Sus scrofa MESD, LRP chaperone MESD [F1RIE0]

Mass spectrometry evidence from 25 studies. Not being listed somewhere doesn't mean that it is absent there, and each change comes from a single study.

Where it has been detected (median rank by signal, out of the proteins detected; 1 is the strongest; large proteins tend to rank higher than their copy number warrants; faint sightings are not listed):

* pancreatic ductal organoids — rank 1000 of 8300 (1 study)
* endometrium — rank 850 of 5100 (1 study)
* pituitary gland — rank 980 of 6400 (1 study)
* anterior pituitary cells — rank 980 of 6400 (1 study)
* fermented sausage (Sus scrofa with Lactococcus lactis) — rank 680 of 1900 (1 study)
* pancreas — rank 1300 of 6500 (2 studies, 760 to 1900)
* right ventricle — rank 1200 of 5000 (1 study)
* left ventricle — rank 1300 of 5000 (1 study)
* left atrium — rank 1300 of 5200 (1 study)
* lung — rank 990 of 2800 (2 studies, 520 to 1400)
* liver — rank 1200 of 3700 (2 studies, 1100 to 1200)
* kidney — rank 1200 of 3300 (1 study)
* oocytes — rank 880 of 1700 (1 study)
* IPEC-J2 cells (Sus scrofa with Salmonella enterica) — rank 990 of 2100 (1 study)
* right atrium — rank 1600 of 5200 (1 study)
* lung — rank 1800 of 6100 (1 study)
* IPEC-J2 cells — rank 1200 of 2000 (1 study)
* heart — rank 1300 of 2400 (1 study)
* granulosa cells — rank 1500 of 3100 (1 study)
* ileum — rank 1500 of 3300 (1 study)
* lung lower lobe — rank 1600 of 3200 (1 study)
* lung upper lobe — rank 1500 of 2900 (1 study)
* cerebral cortex — rank 2200 of 4600 (1 study)
* longissimus dorsi muscle — rank 2300 of 5100 (1 study)
* heart left ventricle — rank 1900 of 3500 (1 study)
* caudate nucleus — rank 2400 of 5100 (1 study)
* airway leukocytes — rank 1700 of 2400 (1 study)
* skeletal muscle — rank 2000 of 3000 (1 study)
* duodenum — rank 2300 of 3500 (1 study)
* cecum — rank 2300 of 3500 (1 study)